== ADIRF, Adipogenesis regulatory factor in Felis catus ==

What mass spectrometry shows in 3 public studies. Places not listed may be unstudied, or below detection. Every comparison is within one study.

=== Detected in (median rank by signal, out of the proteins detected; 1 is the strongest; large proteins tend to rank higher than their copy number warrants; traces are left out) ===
* adipose tissue  no. 51 of 350 (1 study)
* connective tissue  no. 200 of 1800 (1 study)
* brain  no. 860 of 1300 (1 study)
* renal medulla  no. 1200 of 2400 (1 study)
* renal cortex  no. 1600 of 2600 (1 study)